== Proteins in the cell-derived matrix of human HPDE6-C7 pancreatic ductal epithelial cells (1 to 285 of 571) ==

Human HPDE6-C7 cells are pancreatic duct epithelial cells immortalized with HPV E6/E7 and are used as a non-malignant ductal model. The cells were grown for seven days to lay down their own extracellular matrix. The matrix was then collected by a standard cell-derived matrix protocol, in which the cells are stripped away and the deposited matrix is left behind. The proteins were deglycosylated, digested and measured by label-free mass spectrometry.

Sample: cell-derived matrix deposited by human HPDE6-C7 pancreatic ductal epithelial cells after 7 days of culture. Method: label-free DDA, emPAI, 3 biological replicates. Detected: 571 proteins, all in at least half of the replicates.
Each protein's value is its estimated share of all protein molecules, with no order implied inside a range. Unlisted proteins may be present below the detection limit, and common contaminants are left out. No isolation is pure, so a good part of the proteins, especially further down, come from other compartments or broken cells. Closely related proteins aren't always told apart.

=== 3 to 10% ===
ACTB (Actin, cytoplasmic 1); KRT19 (Keratin, type I cytoskeletal 19); LAMB3 (Laminin subunit beta-3); LAMC2 (Laminin subunit gamma-2); RPL23 (Large ribosomal subunit protein uL14); RPS14 (Small ribosomal subunit protein uS11); RPS17 (Small ribosomal subunit protein eS17); TGFBI (Transforming growth factor-beta-induced protein ig-h3).

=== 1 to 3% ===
GAPDH (Glyceraldehyde-3-phosphate dehydrogenase); H4C1 (Histone H4); PKM (Pyruvate kinase PKM); RPL38 (Large ribosomal subunit protein eL38); TUBB (Tubulin beta chain); TUBB4B (Tubulin beta-4B chain).

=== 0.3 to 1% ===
ACTA2 (Actin, aortic smooth muscle); ANXA2 (Annexin A2); ARF3 (ADP-ribosylation factor 3); ATP5F1B (ATP synthase F(1) complex subunit beta, mitochondrial); CCN1 (CCN family member 1); EEF1A1 (Elongation factor 1-alpha 1); GNB1 (Guanine nucleotide-binding protein G(I)/G(S)/G(T) subunit beta-1); GNB2 (Guanine nucleotide-binding protein G(I)/G(S)/G(T) subunit beta-2); HTRA1 (Serine protease HTRA1); ITGA6 (Integrin alpha-6).
ITGB4 (Integrin beta-4); KRT18 (Keratin, type I cytoskeletal 18); KRT7 (Keratin, type II cytoskeletal 7); KRT8 (Keratin, type II cytoskeletal 8); LAMA3 (Laminin subunit alpha-3); PPIA (Peptidyl-prolyl cis-trans isomerase A); RAB14 (Ras-related protein Rab-14); RAN (GTP-binding nuclear protein Ran); RPL10 (Large ribosomal subunit protein uL16); RPL17 (Large ribosomal subunit protein uL22).
RPL21 (Large ribosomal subunit protein eL21); RPL27A (Large ribosomal subunit protein uL15); RPL9 (Large ribosomal subunit protein uL6); RPS11 (Small ribosomal subunit protein uS17); RPS13 (Small ribosomal subunit protein uS15); RPS15 (Small ribosomal subunit protein uS19); RPS16 (Small ribosomal subunit protein uS9); RPS18 (Small ribosomal subunit protein uS13); RPS3 (Small ribosomal subunit protein uS3); RPS3A (Small ribosomal subunit protein eS1).
RPS4X (Small ribosomal subunit protein eS4, X isoform); RPS7 (Small ribosomal subunit protein eS7); TFPI2 (Tissue factor pathway inhibitor 2); THBS1 (Thrombospondin-1); TIMP3 (Metalloproteinase inhibitor 3); TUBA1A (Tubulin alpha-1A chain); TUBA1C (Tubulin alpha-1C chain); TUBA4A (Tubulin alpha-4A chain); TUBB2A (Tubulin beta-2A chain); VDAC1 (Non-selective voltage-gated ion channel VDAC1).

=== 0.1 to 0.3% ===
AGRN (Agrin); AHCY (Adenosylhomocysteinase); ANXA1 (Annexin A1); ARF4 (ADP-ribosylation factor 4); ARPC3 (Actin-related protein 2/3 complex subunit 3); ARPC4 (Actin-related protein 2/3 complex subunit 4); ATP5F1A (ATP synthase F(1) complex subunit alpha, mitochondrial); CDC42 (Cell division control protein 42 homolog); CLTC (Clathrin heavy chain 1); COL17A1 (Collagen alpha-1(XVII) chain); DPYSL2 (Dihydropyrimidinase-related protein 2).
EEF1A2 (Elongation factor 1-alpha 2); EEF1G (Elongation factor 1-gamma); EEF2 (Elongation factor 2); EIF4A1 (Eukaryotic initiation factor 4A-I); EIF4A2 (Eukaryotic initiation factor 4A-II); FAT1 (Protocadherin Fat 1); FAU (Ubiquitin-like FUBI-ribosomal protein eS30 fusion protein); FGFBP1 (Fibroblast growth factor-binding protein 1); GDF15 (Growth/differentiation factor 15); GSTP1 (Glutathione S-transferase P); H2AC11 (Histone H2A type 1).
H2BC12 (Histone H2B type 1-K); H3C1 (Histone H3.1); HADHA (Trifunctional enzyme subunit alpha, mitochondrial); HSP90AA1 (Heat shock protein HSP 90-alpha); HSP90AB1 (Heat shock protein HSP 90-beta); HSPA8 (Heat shock cognate 71 kDa protein); HSPB1 (Heat shock protein beta-1); LAMA5 (Laminin subunit alpha-5); LAMB1 (Laminin subunit beta-1); LGALS3BP (Galectin-3-binding protein); MEST (Mesoderm-specific transcript homolog protein).
PFN1 (Profilin-1); PGAM1 (Phosphoglycerate mutase 1); PGK1 (Phosphoglycerate kinase 1); PHB2 (Prohibitin-2); PLEC (Plectin); RAB1A (Ras-related protein Rab-1A); RAB1B (Ras-related protein Rab-1B); RAB2A (Ras-related protein Rab-2A); RAB3D (Ras-related protein Rab-3D); RAC1 (Ras-related C3 botulinum toxin substrate 1); RACK1 (Small ribosomal subunit protein RACK1).
RPL11 (Large ribosomal subunit protein uL5); RPL12 (Large ribosomal subunit protein uL11); RPL18 (Large ribosomal subunit protein eL18); RPL22 (Large ribosomal subunit protein eL22); RPL23A (Large ribosomal subunit protein uL23); RPL24 (Large ribosomal subunit protein eL24); RPL27 (Large ribosomal subunit protein eL27); RPL30 (Large ribosomal subunit protein eL30); RPL31 (Large ribosomal subunit protein eL31); RPL35 (Large ribosomal subunit protein uL29); RPL6 (Large ribosomal subunit protein eL6).
RPL7A (Large ribosomal subunit protein eL8); RPS15A (Small ribosomal subunit protein uS8); RPS19 (Small ribosomal subunit protein eS19); RPS2 (Small ribosomal subunit protein uS5); RPS23 (Small ribosomal subunit protein uS12); RPS24 (Small ribosomal subunit protein eS24); RPS25 (Small ribosomal subunit protein eS25); RPS26 (Small ribosomal subunit protein eS26); RPS27 (Small ribosomal subunit protein eS27); RPS27A (Ubiquitin-ribosomal protein eS31 fusion protein); RPS29 (Small ribosomal subunit protein uS14).
RPS5 (Small ribosomal subunit protein uS7); RPS8 (Small ribosomal subunit protein eS8); RPS9 (Small ribosomal subunit protein uS4); RPSA (Small ribosomal subunit protein uS2); S100A11 (Protein S100-A11); SLC25A5 (ADP/ATP translocase 2); SLC25A6 (ADP/ATP translocase 3); SNRPE (Small nuclear ribonucleoprotein E); STOM (Stomatin); STOML2 (Stomatin-like protein 2, mitochondrial); TNC (Tenascin).
VAT1 (Synaptic vesicle membrane protein VAT-1 homolog); VDAC2 (Non-selective voltage-gated ion channel VDAC2).

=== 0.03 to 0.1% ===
ACO2 (Aconitate hydratase, mitochondrial); ACTBL2 (Beta-actin-like protein 2); ACTR2 (Actin-related protein 2); ACTR3 (Actin-related protein 3); ALDH1A1 (Aldehyde dehydrogenase 1A1); ALDH2 (Aldehyde dehydrogenase, mitochondrial); ALDOA (Fructose-bisphosphate aldolase A); ALDOC (Fructose-bisphosphate aldolase C); ANXA5 (Annexin A5); ARF5 (ADP-ribosylation factor 5); ARF6 (ADP-ribosylation factor 6); ARPC1A (Actin-related protein 2/3 complex subunit 1A); ATIC (Bifunctional purine biosynthesis protein ATIC); ATP5PO (ATP synthase peripheral stalk subunit OSCP, mitochondrial); ATP6V1A (V-type proton ATPase catalytic subunit A); BMP1 (Bone morphogenetic protein 1); CAV1 (Caveolin-1); CAVIN1 (Caveolae-associated protein 1); CCDC80 (Coiled-coil domain-containing protein 80); CCT2 (T-complex protein 1 subunit beta); CCT3 (T-complex protein 1 subunit gamma); CCT4 (T-complex protein 1 subunit delta); CCT6A (T-complex protein 1 subunit zeta); CCT7 (T-complex protein 1 subunit eta); CD9 (CD9 antigen); CFL1 (Cofilin-1); CKAP4 (Cytoskeleton-associated protein 4); CLU (Clusterin).
CS (Citrate synthase, mitochondrial); CSNK2A1 (Casein kinase II subunit alpha); CTSD (Cathepsin D); DARS1 (Aspartate--tRNA ligase, cytoplasmic); DDX39B (Spliceosome RNA helicase DDX39B); DLAT (Dihydrolipoyllysine-residue acetyltransferase component of pyruvate dehydrogenase complex, mitochondrial); DPYSL3 (Dihydropyrimidinase-related protein 3); DSG2 (Desmoglein-2); DSG3 (Desmoglein-3); DST (Dystonin); EIF2S3 (Eukaryotic translation initiation factor 2 subunit 3); EIF3L (Eukaryotic translation initiation factor 3 subunit L); EIF4A3 (Eukaryotic initiation factor 4A-III); ENO1 (Alpha-enolase); ENO2 (Gamma-enolase); EZR (Ezrin); FN1 (Fibronectin); FSCN1 (Fascin); GNAI3 (Guanine nucleotide-binding protein G(i) subunit alpha-3); H1-3 (Histone H1.3); HADHB (Trifunctional enzyme subunit beta, mitochondrial); HLA-C (HLA class I histocompatibility antigen, C alpha chain); HNRNPK (Heterogeneous nuclear ribonucleoprotein K); HNRNPU (Heterogeneous nuclear ribonucleoprotein U); HPRT1 (Hypoxanthine-guanine phosphoribosyltransferase); HSP90B1 (Endoplasmin); HSPA1B (Heat shock 70 kDa protein 1B); HSPA2 (Heat shock-related 70 kDa protein 2).
HSPA5 (Endoplasmic reticulum chaperone BiP); HSPD1 (60 kDa heat shock protein, mitochondrial); HSPG2 (Basement membrane-specific heparan sulfate proteoglycan core protein); ISOC1 (Isochorismatase domain-containing protein 1); JUP (Junction plakoglobin); LAMC1 (Laminin subunit gamma-1); LDHB (L-lactate dehydrogenase B chain); LIPG (Endothelial lipase); LMNA (Prelamin-A/C); LRRC59 (Leucine-rich repeat-containing protein 59); LYZ (Lysozyme C); MDH2 (Malate dehydrogenase, mitochondrial); MDK (Midkine); MFGE8 (Lactadherin); MGST1 (Microsomal glutathione S-transferase 1); MMP28 (Matrix metalloproteinase-28); MSN (Moesin); MYH9 (Myosin-9); NID1 (Nidogen-1); NME2 (Nucleoside diphosphate kinase B); NOC4L (Nucleolar complex protein 4 homolog); NOP16 (Nucleolar protein 16); NOP56 (Nucleolar protein 56); NPEPPS (Puromycin-sensitive aminopeptidase); NPM1 (Nucleophosmin); NPNT (Nephronectin); PAFAH1B2 (Platelet-activating factor acetylhydrolase IB subunit alpha2); PCSK9 (Proprotein convertase subtilisin/kexin type 9).
PERP (p53 apoptosis effector related to PMP-22); PFKL (ATP-dependent 6-phosphofructokinase, liver type); PGAM4 (Probable phosphoglycerate mutase 4); PGD (6-phosphogluconate dehydrogenase, decarboxylating); PGM1 (Phosphoglucomutase-1); PHB1 (Prohibitin 1); PPP1CB (Serine/threonine-protein phosphatase PP1-beta catalytic subunit); PPP2CB (Serine/threonine-protein phosphatase 2A catalytic subunit beta isoform); PRDX1 (Peroxiredoxin-1); PRNP (Major prion protein); PRSS23 (Serine protease 23); PSMD3 (26S proteasome non-ATPase regulatory subunit 3); PSMD7 (26S proteasome non-ATPase regulatory subunit 7); PXDN (Peroxidasin homolog); PYGB (Glycogen phosphorylase, brain form); QDPR (Dihydropteridine reductase); RAB10 (Ras-related protein Rab-10); RAB11B (Ras-related protein Rab-11B); RAB5B (Ras-related protein Rab-5B); RAB5C (Ras-related protein Rab-5C); RAB6A (Ras-related protein Rab-6A); RAB7A (Ras-related protein Rab-7a); RDX (Radixin); RHOA (Transforming protein RhoA); RHOC (Rho-related GTP-binding protein RhoC); RPL10A (Large ribosomal subunit protein uL1); RPL13 (Large ribosomal subunit protein eL13); RPL14 (Large ribosomal subunit protein eL14).
RPL15 (Large ribosomal subunit protein eL15); RPL18A (Large ribosomal subunit protein eL20); RPL19 (Large ribosomal subunit protein eL19); RPL3 (Large ribosomal subunit protein uL3); RPL32 (Large ribosomal subunit protein eL32); RPL37A (Large ribosomal subunit protein eL43); RPL4 (Large ribosomal subunit protein uL4); RPL5 (Large ribosomal subunit protein uL18); RPL7 (Large ribosomal subunit protein uL30); RPL8 (Large ribosomal subunit protein uL2); RPLP0 (Large ribosomal subunit protein uL10); RPN1 (Dolichyl-diphosphooligosaccharide--protein glycosyltransferase subunit 1); RPS20 (Small ribosomal subunit protein uS10); RPS6 (Small ribosomal subunit protein eS6); RUVBL1 (RuvB-like 1); S100A14 (Protein S100-A14); S100A16 (Protein S100-A16); S100A2 (Protein S100-A2); S100A8 (Protein S100-A8); SFRP1 (Secreted frizzled-related protein 1); SLC25A4 (ADP/ATP translocase 1); SLC3A2 (Amino acid transporter heavy chain SLC3A2); SNRPD1 (Small nuclear ribonucleoprotein Sm D1); TCP1 (T-complex protein 1 subunit alpha); THBS2 (Thrombospondin-2); THSD4 (Thrombospondin type-1 domain-containing protein 4); TINAGL1 (Tubulointerstitial nephritis antigen-like); TKT (Transketolase).
TMED10 (Transmembrane emp24 domain-containing protein 10); TOR1B (Torsin-1B); TUBB6 (Tubulin beta-6 chain); UBE2D3 (Ubiquitin-conjugating enzyme E2 D3); VCP (Transitional endoplasmic reticulum ATPase); VDAC3 (Non-selective voltage-gated ion channel VDAC3); WDR1 (WD repeat-containing protein 1); YBX1 (Y-box-binding protein 1); YWHAG (14-3-3 protein gamma); YWHAQ (14-3-3 protein theta); YWHAZ (14-3-3 protein zeta/delta).

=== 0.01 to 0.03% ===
PURA (Transcriptional activator protein Pur-alpha).

Laminin-332, an epithelial basement-membrane laminin made of LAMA3, LAMB3 and LAMC2, ranks near the top together with TGFBI, and its receptor integrin α6β4 (ITGA6, ITGB4) is also present. Ribosomal proteins, tubulins, actin and the ductal keratins KRT7, KRT8, KRT18 and KRT19 are also abundant. These show that cellular material remained after cell removal, so the list mixes true matrix with residual cell proteins.